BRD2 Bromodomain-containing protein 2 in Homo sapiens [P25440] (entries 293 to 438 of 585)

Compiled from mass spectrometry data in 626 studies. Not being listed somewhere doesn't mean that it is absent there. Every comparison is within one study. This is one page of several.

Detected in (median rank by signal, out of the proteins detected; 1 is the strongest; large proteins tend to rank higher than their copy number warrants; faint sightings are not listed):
BT-474 cells  rank 3500 of 5800 (4 studies, 2400 to 5500)
medulloblastoma tumor  rank 4200 of 8300 (1 study)
urothelial cells (Homo sapiens with BK polyomavirus)  rank 4000 of 7500 (1 study)
THP-1 macrophages  rank 3400 of 5600 (4 studies, 2300 to 3900)
Caco-2 cells (Homo sapiens with Severe acute respiratory syndrome coronavirus 2)  rank 3300 of 5200 (3 studies, 3300 to 3400)
Huh7 cells (Homo sapiens with MERS coronavirus)  rank 3800 of 6900 (1 study)
BLM cells  rank 4100 of 7700 (1 study)
A673 cells  rank 3600 of 5900 (2 studies, 3200 to 3900)
cholangiocytes  rank 4000 of 7500 (1 study)
HCT-15 cells  rank 3500 of 5900 (2 studies, 3400 to 3600)
colon organoids  rank 4000 of 7500 (1 study)
NCI-H2030 cells  rank 4200 of 7900 (1 study)
H4 cells  rank 3300 of 5100 (1 study)
metastatic pancreatic ductal adenocarcinoma tumor  rank 3900 of 7000 (1 study)
lung  rank 4600 of 9800 (2 studies, 4600 to 4700)
patient-derived tumoroids  rank 3800 of 6600 (1 study)
SW620 cells  rank 3900 of 6800 (3 studies, 2500 to 4500)
peripheral blood AML blasts  rank 3500 of 5500 (1 study)
valve interstitial cells  rank 4100 of 7600 (1 study)
U251 cells  rank 3800 of 6600 (2 studies, 3100 to 4600)
leukemic stem/progenitor cells  rank 4200 of 7800 (1 study)
A549-ACE2 cells (Homo sapiens with Severe acute respiratory syndrome-related coronavirus)  rank 3600 of 5700 (1 study)
HPNE cells  rank 3300 of 4900 (1 study)
KM12SM cells  rank 3900 of 6700 (1 study)
HepG2 cells  rank 4200 of 7800 (11 studies, middle half 3500 to 5000)
SCaBER cells  rank 3500 of 5400 (1 study)
N/TERT keratinocytes  rank 3300 of 4700 (1 study)
pancreatic islets  rank 3700 of 5800 (2 studies, 2700 to 4600)
mobilized peripheral blood CD34+ cells  rank 4400 of 8300 (1 study)
urothelial cells  rank 4200 of 7500 (1 study)
MCF10A cells  rank 4100 of 7200 (5 studies, 2300 to 4700)
SaOS-2 cells  rank 4000 of 7000 (1 study)
AGS cells  rank 3900 of 6500 (2 studies, 3200 to 4600)
pancreas  rank 3800 of 6200 (1 study)
prostate cancer organoids  rank 4100 of 7100 (1 study)
breast  rank 3700 of 5900 (1 study)
Panc-1 cells  rank 3900 of 6600 (5 studies, 3300 to 4200)
A549-ACE2 cells (Homo sapiens with Severe acute respiratory syndrome coronavirus 2)  rank 3700 of 5700 (3 studies, 1400 to 3700)
dermal microvascular endothelial cells  rank 4000 of 6700 (2 studies, 3500 to 4500)
AML blasts  rank 3500 of 5000 (1 study)
retinal pigment epithelium  rank 4200 of 7100 (1 study)
renal proximal tubular epithelial cells (Homo sapiens with BK polyomavirus)  rank 4300 of 7500 (1 study)
jejunal enteroids  rank 4000 of 6700 (1 study)
HaCaT cells (Homo sapiens with Human alphaherpesvirus 1)  rank 3800 of 5800 (1 study)
PNT1A cells  rank 3600 of 5300 (1 study)
mammary xenograft tumor (Homo sapiens with Mus musculus)  rank 4500 of 8100 (1 study)
PC-3 cells  rank 4300 of 7500 (4 studies, 2900 to 5300)
HFFF2 cells  rank 4100 of 6700 (1 study)
H460 cells  rank 4100 of 6500 (1 study)
HMy2.C1R cells  rank 4500 of 7700 (1 study)
HEL cells  rank 3800 of 5500 (1 study)
Hep3B2.1-7 cells  rank 4100 of 6600 (1 study)
renal proximal tubular epithelial cells  rank 4400 of 7500 (1 study)
induced neurons  rank 4400 of 7600 (3 studies, 2000 to 4900)
KM12C cells  rank 4200 of 6800 (1 study)
tumor pericytes  rank 3800 of 5600 (1 study)
SK-MEL-2 cells  rank 4200 of 6600 (1 study)
LS174T cells  rank 4000 of 6000 (1 study)
iPSC-derived macrophages  rank 5000 of 9100 (1 study)
mesenchymal stem cells  rank 4400 of 7200 (2 studies, 4100 to 4700)
A375R cells  rank 3900 of 5600 (1 study)
NB1 cells  rank 4900 of 8300 (2 studies, 4600 to 5100)
exocrine pancreas  rank 4400 of 6700 (1 study)
VL-17A cells  rank 4300 of 6100 (1 study)
transplanted colon organoids  rank 4500 of 6700 (1 study)
ovarian tumor  rank 5000 of 8100 (2 studies, 4900 to 5000)
liver sinusoidal endothelial cells  rank 4600 of 6800 (1 study)
SNU-423 cells  rank 4500 of 6600 (1 study)
articular chondrocytes  rank 4800 of 7200 (1 study)
iPSC-derived astrocytes (Homo sapiens with JC polyomavirus)  rank 5000 of 7600 (1 study)
dermal fibroblasts  rank 5000 of 7500 (2 studies, 4200 to 5800)
EA.hy926 cells  rank 5300 of 7900 (2 studies, 4400 to 6200)
brain endothelial cells  rank 5500 of 8500 (1 study)
pancreatic tumor  rank 5500 of 8200 (2 studies, 5300 to 5700)
HUVEC  rank 5600 of 8500 (1 study)
kidney endothelial cells  rank 5800 of 8500 (1 study)
iPSC-derived dopaminergic neurons  rank 6000 of 8800 (1 study)

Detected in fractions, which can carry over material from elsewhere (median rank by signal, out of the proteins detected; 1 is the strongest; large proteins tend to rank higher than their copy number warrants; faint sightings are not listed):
HEK293 cells, chromatin  rank 240 of 4500 (1 study)
Jurkat cells, nucleus  rank 200 of 1900 (1 study)
HAP1 cells, nucleus  rank 330 of 2400 (1 study)
HEK293 cells, Sarkosyl-soluble fraction  rank 410 of 3300 (1 study)
HEK293F cells, nucleus  rank 540 of 5100 (1 study)
RPE1 cells, chromatin  rank 570 of 4600 (1 study)
KU812 cells, RNA-binding proteome  rank 320 of 1400 (1 study)
HEK293 cells, polysome fractions 11-20  rank 620 of 2300 (1 study)
HEK293 cells, nucleoplasm  rank 820 of 3700 (2 studies, 760 to 880)
U2OS cells, microtubule-enriched residue  rank 760 of 2800 (1 study)
Huh7 cells, nucleus  rank 1000 of 4200 (1 study)
HEK293 cells, cytosol  rank 930 of 3500 (1 study)
HEK293T cells, REEP5-positive ER membrane vesicles  rank 990 of 3700 (1 study)
fibroblasts, nucleus (Homo sapiens with Murine respirovirus)  rank 1800 of 6600 (1 study)
naive pluripotent stem cells, chromatin  rank 1700 of 5600 (1 study)
fibroblasts, nucleus  rank 1900 of 6600 (1 study)

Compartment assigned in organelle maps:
nucleus  NCI-H1975 cells, NCI-H2009 cells, NCI-H727 cells, HEK293 cells, iNeurons
nucleus, including speckles  HCC827 cells, MCF7 cells, U251 cells

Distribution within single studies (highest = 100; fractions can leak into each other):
HCC2157 cells 100, HCC1599 cells 72, SUM185PE cells 51, BT-549 cells 49, down to MDA-MB-231 cells 34
embryoid bodies 100, induced pluripotent stem cells 85, foreskin fibroblasts 47
RKO cells 100, induced pluripotent stem cells 58, HT-29 cells 44
HEL92.1.7 cells 100, NB4 cells 95, PLB-985 cells 91, RS4;11 cells 91, down to Kasumi-1 cells 43
SH-4 cells 100, SK-MEL-1 cells 71, G-361 cells 61, A375 cells 61, down to SK-MEL-3 cells 43
SU.86.86 cells 100, KYSE-270 cells 97, COR-L24 cells 51, TT cells 39
HEK293T cells 100, Jurkat cells 71, CAL-33 cells 44, SK-N-AS cells 29
HEK293T cells 100, HCT116 cells 73, RPE1 cells 36, U2OS cells 32
Panc 10.05 cells 100, SW1990 cells 37, HPAC cells 33, MIA PaCa-2 cells 26, down to AsPC-1 cells 9
PH5CH-LTm cells 100, PH5CH cells 84, PH5CM-LTb1 cells 75, Hep3B cells 74, down to Huh-6 cells 35
fractions of neural stem cells: nucleus 100, whole 15, cytosol 6
K562 cells 100, NOMO-1 cells 80, MOLM-16 cells 49
fractions of HEK293T cells: REEP5-positive ER membrane vesicles 100, whole 58, microsomes 43

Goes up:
human A549 cells | NS1 G184R vs NS1 G184 virus (S103/I106 background) | 1.6× (n=6)
human A549 cells | NS1 G184R vs NS1 G184 virus (F103/M106 background) | 2× (n=6)
human A549 cells | NS1 G184R vs NS1 G184 virus (dsRNA-binding mutant, F103/M106 background) | 4× (n=6)
human A549 cells | influenza A virus infection (18 h) vs mock | 1.6× (n=3)
human A673 Ewing sarcoma cells | 3D culture vs 2D adherent culture, control shGFP cells | 1.7× (n=3)
primary human brain astrocytes cultured from healthy cortical tissue | SARS-CoV-2 infection vs mock | 1.4× (n=3)
primary human brain astrocytes cultured from healthy cortical tissue | HIV-1 and SARS-CoV-2 co-infection vs mock | 1.5× (n=3)
human Caco-2 cells | TNFa-mix vs untreated | 1.5× (n=6)
microdissected parenchymal regions of pancreas from pancreatic ductal adenocarcinoma patients | neoplastic parenchyma vs histologically healthy acinar parenchyma | 2.9× (n=9)
human gingival fibroblasts cultured in vitro | HSV-1 infection 48 h vs 0 h | 1.6× (n=3)
patient-derived GNS166 glioma stem cells cultured as adherent neural stem cell cultures | 5 µM FRB44 vs untreated | 1.6× (n=4)
patient-derived GNS166 glioma stem cells cultured as adherent neural stem cell cultures | 5 µM FRB56 vs untreated | 1.9× (n=4)
crude chromatin fraction of human HEK293 cells | heat shock vs control | 3.4× (n=3)
crude chromatin fraction of human HEK293 cells | heat shock followed by recovery vs control | 3.1× (n=3)
human HEK293 cells | COX6B1 knockout vs wild type | 1.6× (n=3)
human HEK293T cells | MLN4924 (2 µM, 24 h) vs DMSO | 2.4× (n=3)
human HEK293T cells | MG132 vs DMSO in complete medium | 2.7× (n=4)
human HEK293T cells | MLN4924 vs DMSO in complete medium | 2.3× (n=4)
human HEK293T cells | MG132 vs DMSO in cysteine-free medium | 1.9× (n=4)
human HEK293T cells | MLN4924 vs DMSO in cysteine-free medium | 1.5× (n=4)
human HepG2 hepatoma cells | acetaminophen plus interleukin-6 vs interleukin-6 alone | 2.9× (n=3)
human HepG2 hepatoma cells | acetaminophen vs DMSO vehicle | 2.2× (n=3)
human HFF-1 foreskin fibroblasts | HCMV infection (48 h) vs mock, in wild-type cells | 1.5× (n=4)
human HFFF-TERT fibroblasts | MG132 (from 2 h after infection) vs no MG132, in vaccinia virus infection at 12 h | 1.4× (n=3)
human HT-29 colorectal adenocarcinoma cells | 50 µM mitragynine (24 h) vs DMSO vehicle | 1.7× (n=5)
human induced pluripotent stem cells 201B7 vs human dermal fibroblasts HDF1388 in culture | iPSC 201B7 vs parental dermal fibroblasts | 3.8× (n=3)
human Ff-I01 iPSCs differentiated into hepatocyte-like cells in 2D culture | day 4 of differentiation vs day 0 iPSCs | 1.5× (n=2)
human Ff-I01 iPSCs differentiated into hepatocyte-like cells in 2D culture | day 7 of differentiation vs day 0 iPSCs | 1.7× (n=3)
human Ff-I01 iPSCs differentiated into hepatocyte-like cells in 2D culture | day 9 of differentiation vs day 0 iPSCs | 1.5× (n=3)
early-stage non-small cell lung cancer tumours | large cell carcinoma vs adenocarcinoma | 1.6× (n=22)
early-stage non-small cell lung cancer tumours | large cell neuroendocrine carcinoma vs adenocarcinoma | 1.8× (n=10)
human MCF-7 breast cancer cells FACS-sorted from 3D spheroids | co-culture with neural progenitor cells vs spheroids alone | 2× (n=4)
human induced pluripotent stem cell-derived retinal pigment epithelium monolayers | 48 h after enzymatic dissociation vs undissociated monolayer | 1.3× (n=3)
XRNAX interphase extracts from KSHV-infected human TREx-BCBL1-RTA cells | lytic reactivation vs latent, both UV-crosslinked | 3.5× (n=2)

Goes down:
human 1BR3-hTERT immortalized fibroblasts | 6 Gy irradiation (48 h) vs untreated, in PBRM1 knockout cells | 1.4× (n=2)
human 22Rv1 prostate cancer cells | 5 nM SIM1-Me (4 h) vs DMSO | 1.7× (n=5)
BRAF-inhibitor-resistant human A375R melanoma cells selected with PLX4032 | CR-1-31-B (10 nM, 36 h) vs DMSO | 1.8× (n=4)
human A549 cells | PR8 wild-type influenza A virus infection vs mock | 1.8× (n=6)